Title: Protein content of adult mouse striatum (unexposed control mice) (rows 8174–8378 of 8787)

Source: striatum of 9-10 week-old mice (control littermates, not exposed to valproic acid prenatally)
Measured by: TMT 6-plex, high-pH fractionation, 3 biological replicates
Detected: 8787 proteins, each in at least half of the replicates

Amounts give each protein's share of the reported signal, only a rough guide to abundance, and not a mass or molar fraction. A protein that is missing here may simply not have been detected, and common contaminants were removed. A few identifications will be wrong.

Tetratricopeptide repeat protein 17 (Ttc17): 5.1 ppm; Tyrosyl-DNA phosphodiesterase 2 (Tdp2): 5.1 ppm; Kelch-like protein 7 (Klhl7): 5.1 ppm; S100P-binding protein (S100pbp): 5.1 ppm; Cyclin-dependent kinase 10 (Cdk10): 5.1 ppm; Rab11 family-interacting protein 1 (Rab11fip1): 5.1 ppm; SWI/SNF-related matrix-associated actin-dependent regulator of chromatin subfamily D member 2 (Smarcd2): 5.1 ppm; Cerebellar degeneration-related protein 2 (Cdr2): 5.1 ppm; Zeta-sarcoglycan (Sgcz): 5.1 ppm; tRNA methyltransferase 10 homolog A (Trmt10a): 5.1 ppm; Cleavage stimulation factor subunit 2 tau variant (Cstf2t): 5 ppm; tRNA-specific adenosine deaminase 1 (Adat1): 5 ppm; Microtubule nucleation factor SSNA1 (Ssna1): 5 ppm; MPN domain-containing protein (Mpnd): 5 ppm; YjeF N-terminal domain-containing protein 3 (Yjefn3): 5 ppm; Bis(monoacylglycero)phosphate synthase CLN5 (Cln5): 5 ppm; Homocysteine-responsive endoplasmic reticulum-resident ubiquitin-like domain member 2 protein (Herpud2): 5 ppm; Fatty acid-binding protein, liver (Fabp1): 5 ppm; Transmembrane protein 161B (Tmem161b): 5 ppm; Lipolysis-stimulated lipoprotein receptor (Lsr): 5 ppm; Zinc finger homeobox protein 3 (Zfhx3): 5 ppm; Single-stranded DNA-binding protein 2 (Ssbp2): 5 ppm; Rab11 family-interacting protein 3 (Rab11fip3): 5 ppm; Allograft inflammatory factor 1-like (Aif1l): 5 ppm; Proline-rich protein 5 (Prr5): 4.9 ppm; Activator of basal transcription 1 (Abt1): 4.9 ppm; ADP-ribosylation factor-like protein 11 (Arl11): 4.9 ppm.
SPARC-related modular calcium-binding protein 1 (Smoc1): 4.9 ppm; Zinc finger protein 821 (Znf821): 4.9 ppm; Leucine-rich repeat-containing protein 41 (Lrrc41): 4.9 ppm; Mitogen-activated protein kinase kinase kinase 11 (Map3k11): 4.9 ppm; Putative Polycomb group protein ASXL2 (Asxl2): 4.9 ppm; Suppressor of tumorigenicity 7 protein (St7): 4.9 ppm; U3 small nucleolar RNA-associated protein 18 homolog (Utp18): 4.9 ppm; Adenosine deaminase (Ada): 4.9 ppm; BTB/POZ domain-containing protein KCTD2 (Kctd2): 4.9 ppm; Protein lifeguard 3 (Tmbim1): 4.9 ppm; Lipase maturation factor 2 (Lmf2): 4.9 ppm; Polyadenylate-binding protein-interacting protein 2 (Paip2): 4.9 ppm; Repulsive guidance molecule B (Rgmb): 4.9 ppm; Proteasome assembly chaperone 3 (Psmg3): 4.9 ppm; Myosin regulatory light polypeptide 9 (Myl9): 4.8 ppm; UPF0235 protein C15orf40 homolog (Q9CRC3): 4.8 ppm; Protein S100-A11 (S100a11): 4.8 ppm; E3 ubiquitin-protein ligase TRIM11 (Trim11): 4.8 ppm; Suppressor of fused homolog (Sufu): 4.8 ppm; Occludin (Ocln): 4.8 ppm; Uncharacterized protein C3orf38 homolog (Q3TTL0): 4.8 ppm; Transmembrane protein 222 (Tmem222): 4.8 ppm; Netrin-3 (Ntn3): 4.8 ppm; AP-1 complex subunit mu-2 (Ap1m2): 4.8 ppm; Solute carrier family 15 member 4 (Slc15a4): 4.8 ppm; Guanylate-binding protein 5 (Gbp5): 4.8 ppm; RNA-binding E3 ubiquitin-protein ligase MEX3C (Mex3c): 4.8 ppm.
tRNA-queuosine alpha-mannosyltransferase (Gtdc1): 4.8 ppm; RNA-binding motif, single-stranded-interacting protein 2 (Rbms2): 4.8 ppm; Palladin (Palld): 4.8 ppm; 3-hydroxy-3-methylglutaryl-coenzyme A reductase (Hmgcr): 4.8 ppm; FLYWCH family member 2 (Flywch2): 4.8 ppm; ATP-sensitive inward rectifier potassium channel 12 (Kcnj12): 4.7 ppm; ERO1-like protein beta (Ero1b): 4.7 ppm; E3 ubiquitin-protein ligase MARCHF1 (Marchf1): 4.7 ppm; 6-phosphofructo-2-kinase/fructose-2,6-bisphosphatase 4 (Pfkfb4): 4.7 ppm; UPF0500 protein C1orf216 homolog (Q8BP99): 4.7 ppm; Ribosomal oxygenase 2 (Riox2): 4.7 ppm; F-box only protein 9 (Fbxo9): 4.7 ppm; Pecanex-like protein 2 (Pcnx2): 4.7 ppm; Akirin-2 (Akirin2): 4.7 ppm; Four-jointed box protein 1 (Fjx1): 4.7 ppm; UDP-N-acetylglucosamine transferase subunit ALG14 (Alg14): 4.6 ppm; Cathepsin O (Ctso): 4.6 ppm; EKC/KEOPS complex subunit Tprkb (Tprkb): 4.6 ppm; Protein-lysine N-methyltransferase SMYD4 (Smyd4): 4.6 ppm; Protein Smaug homolog 1 (Samd4a): 4.6 ppm; Androgen receptor (Ar): 4.6 ppm; Hemopexin (Hpx): 4.6 ppm; Alpha-1-antitrypsin 1-2 (Serpina1b): 4.6 ppm; Cytosolic iron-sulfur assembly component 2A (Ciao2a): 4.6 ppm; Probable G-protein coupled receptor 149 (Gpr149): 4.6 ppm; High affinity copper uptake protein 1 (Slc31a1): 4.6 ppm; Centrosomal protein of 128 kDa (Cep128): 4.6 ppm.
Electrogenic sodium bicarbonate cotransporter 4 (Slc4a5): 4.6 ppm; KAT8 regulatory NSL complex subunit 2 (Kansl2): 4.6 ppm; Transcription factor Sp1 (Sp1): 4.6 ppm; Kelch domain-containing protein 3 (Klhdc3): 4.5 ppm; Liprin-beta-2 (Ppfibp2): 4.5 ppm; Regulator of G-protein signaling 22 (Rgs22): 4.5 ppm; 3',5'-cyclic-AMP phosphodiesterase 4C (Pde4c): 4.5 ppm; E3 ubiquitin-protein ligase TRIM47 (Trim47): 4.5 ppm; Protein LLP homolog (Llph): 4.5 ppm; E3 ubiquitin-protein ligase ZFP91 (Zfp91): 4.5 ppm; Sorting nexin-21 (Snx21): 4.5 ppm; Intercellular adhesion molecule 2 (Icam2): 4.5 ppm; ATP-dependent DNA helicase Q1 (Recql): 4.5 ppm; Class E basic helix-loop-helix protein 41 (Bhlhe41): 4.5 ppm; Dual specificity protein phosphatase 14 (Dusp14): 4.5 ppm; Inactive phospholipid phosphatase 7 (Plpp7): 4.4 ppm; Alcohol dehydrogenase 1 (Adh1): 4.4 ppm; CREB3 regulatory factor (Crebrf): 4.4 ppm; Zinc finger protein 106 (Znf106): 4.4 ppm; Mediator of RNA polymerase II transcription subunit 9 (Med9): 4.4 ppm; Protein FAM163B (Fam163b): 4.4 ppm; Nurim (Nrm): 4.4 ppm; von Hippel-Lindau disease tumor suppressor (Vhl): 4.4 ppm; WD repeat-containing protein 74 (Wdr74): 4.4 ppm; Early growth response protein 1 (Egr1): 4.4 ppm; Sodium/hydrogen exchanger 9 (Slc9a9): 4.4 ppm; Kinesin-like protein KIF27 (Kif27): 4.3 ppm.
MORC family CW-type zinc finger protein 3 (Morc3): 4.3 ppm; U3 small nucleolar RNA-associated protein 25 homolog (Utp25): 4.3 ppm; Protein yippee-like 3 (Ypel3): 4.3 ppm; Protein KHNYN (Khnyn): 4.3 ppm; Pancreatic progenitor cell differentiation and proliferation factor (Ppdpf): 4.3 ppm; 5-hydroxytryptamine receptor 4 (Htr4): 4.3 ppm; Mismatch repair endonuclease PMS2 (Pms2): 4.3 ppm; Angiopoietin-1 receptor (Tek): 4.3 ppm; ATP synthase F(0) complex subunit a (Mtatp6): 4.3 ppm; Transmembrane protein 130 (Tmem130): 4.3 ppm; Neurogenic locus notch homolog protein 2 (Notch2): 4.3 ppm; Stabilin-1 (Stab1): 4.3 ppm; Arginine-glutamic acid dipeptide repeats protein (Rere): 4.3 ppm; DNA polymerase epsilon subunit 3 (Pole3): 4.3 ppm; Phosphatidylcholine-sterol acyltransferase (Lcat): 4.3 ppm; Phosphomevalonate kinase (Pmvk): 4.3 ppm; Docking protein 6 (Dok6): 4.3 ppm; Phospholipid-transporting ATPase ID (Atp8b2): 4.3 ppm; Fibroblast growth factor 2 (Fgf2): 4.3 ppm; Transmembrane protein 151B (Tmem151b): 4.2 ppm; Transcription factor Dp-1 (Tfdp1): 4.2 ppm; Complex III assembly factor LYRM7 (Lyrm7): 4.2 ppm; E3 ubiquitin-protein ligase PDZRN3 (Pdzrn3): 4.2 ppm; Pre-mRNA-splicing factor SYF2 (Syf2): 4.2 ppm; Alpha-1,3-mannosyl-glycoprotein 2-beta-N-acetylglucosaminyltransferase (Mgat1): 4.2 ppm; F-box only protein 28 (Fbxo28): 4.2 ppm; Golgin-45 (Blzf1): 4.2 ppm.
G-protein-signaling modulator 2 (Gpsm2): 4.2 ppm; Golgi phosphoprotein 3-like (Golph3l): 4.2 ppm; U3 small nucleolar ribonucleoprotein protein IMP4 (Imp4): 4.2 ppm; ADP-ribosylation factor-like protein 2-binding protein (Arl2bp): 4.1 ppm; B-cell CLL/lymphoma 9 protein (Bcl9): 4.1 ppm; Serine/threonine-protein kinase LATS1 (Lats1): 4.1 ppm; Rho guanine nucleotide exchange factor 3 (Arhgef3): 4.1 ppm; Centrosomal protein 43 (Cep43): 4.1 ppm; STARD3 N-terminal-like protein (Stard3nl): 4.1 ppm; Membrane-bound transcription factor site-1 protease (Mbtps1): 4.1 ppm; Oligosaccharyltransferase complex subunit OSTC (Ostc): 4.1 ppm; ATR-interacting protein (Atrip): 4.1 ppm; Carbonic anhydrase 3 (Ca3): 4.1 ppm; Transforming growth factor beta regulator 1 (Tbrg1): 4.1 ppm; Glutamine-dependent NAD(+) synthetase (Nadsyn1): 4.1 ppm; ATPase family gene 2 protein homolog B (Afg2b): 4.1 ppm; Dual specificity tyrosine-phosphorylation-regulated kinase 3 (Dyrk3): 4.1 ppm; NADPH-dependent diflavin oxidoreductase 1 (Ndor1): 4.1 ppm; BTB/POZ domain-containing adapter for CUL3-mediated RhoA degradation protein 1 (Kctd13): 4.1 ppm; Collagen alpha-1(XV) chain (Col15a1): 4 ppm; Formylglycine-generating enzyme (Sumf1): 4 ppm; GPI-N-acetylgalactosamine transferase PGAP4 (Pgap4): 4 ppm; RNA polymerase II elongation factor ELL (Ell): 4 ppm; Nucleolar MIF4G domain-containing protein 1 (Nom1): 4 ppm; Membrane protein FAM174B (Fam174b): 4 ppm; Anaphase-promoting complex subunit 10 (Anapc10): 4 ppm; General transcription factor IIH subunit 3 (Gtf2h3): 4 ppm.
PHD finger protein 23 (Phf23): 4 ppm; 2-oxoglutarate and iron-dependent oxygenase domain-containing protein 3 (Ogfod3): 4 ppm; GDP-fucose protein O-fucosyltransferase 4 (Fut11): 4 ppm; Neuronal vesicle trafficking-associated protein 2 (Nsg2): 4 ppm; Sodium/hydrogen exchanger 9B2 (Slc9b2): 4 ppm; Notchless protein homolog 1 (Nle1): 4 ppm; LHFPL tetraspan subfamily member 6 protein (Lhfpl6): 4 ppm; 4-hydroxybenzoate polyprenyltransferase, mitochondrial (Coq2): 3.9 ppm; Ribonuclease 4 (Rnase4): 3.9 ppm; Solute carrier family 38 member 10 (Slc38a10): 3.9 ppm; Latent-transforming growth factor beta-binding protein 4 (Ltbp4): 3.9 ppm; Histone acetyltransferase KAT2B (Kat2b): 3.9 ppm; DNA topoisomerase I, mitochondrial (Top1mt): 3.9 ppm; DNA-directed RNA polymerases I and III subunit RPAC2 (Polr1d): 3.9 ppm; Homeobox protein DLX-1 (Dlx1): 3.9 ppm; DNA-directed RNA polymerase II subunit RPB4 (Polr2d): 3.9 ppm; Receptor-type tyrosine-protein kinase FLT3 (Flt3): 3.9 ppm; Palmitoyltransferase ZDHHC3 (Zdhhc3): 3.9 ppm; Polyamine-modulated factor 1-binding protein 1 (Pmfbp1): 3.9 ppm; Interleukin-33 (Il33): 3.9 ppm; Small integral membrane protein 14 (Smim14): 3.9 ppm; Zinc finger protein 41 (Zfp41): 3.9 ppm; Coordinator of PRMT5 and differentiation stimulator (Coprs): 3.9 ppm; Ribonuclease 3 (Drosha): 3.8 ppm; Meiosis regulator and mRNA stability factor 1 (Marf1): 3.8 ppm; Krueppel-like factor 16 (Klf16): 3.8 ppm; Transcriptional coactivator YAP1 (Yap1): 3.8 ppm.
Zinc finger protein 740 (Znf740): 3.8 ppm; Bcl-2 homologous antagonist/killer (Bak1): 3.8 ppm; Molybdate-anion transporter (Mfsd5): 3.8 ppm; Vasculin (Gpbp1): 3.8 ppm; Sphingosine-1-phosphate phosphatase 2 (Sgpp2): 3.8 ppm; E3 ubiquitin-protein ligase RNF139 (Rnf139): 3.8 ppm; F-box/WD repeat-containing protein 8 (Fbxw8): 3.8 ppm; Phospholipid phosphatase 2 (Plpp2): 3.8 ppm; Activin receptor type-2A (Acvr2a): 3.8 ppm; E3 ubiquitin-protein ligase MSL2 (Msl2): 3.8 ppm; F-box/LRR-repeat protein 3 (Fbxl3): 3.8 ppm; Ufm1-specific protease 1 (Ufsp1): 3.7 ppm; Mitochondria-eating protein (Spata18): 3.7 ppm; Beta-1,4-galactosyltransferase 6 (B4galt6): 3.7 ppm; cGMP-specific 3',5'-cyclic phosphodiesterase (Pde5a): 3.7 ppm; Ciliary microtubule associated protein 1B (Cimap1b): 3.7 ppm.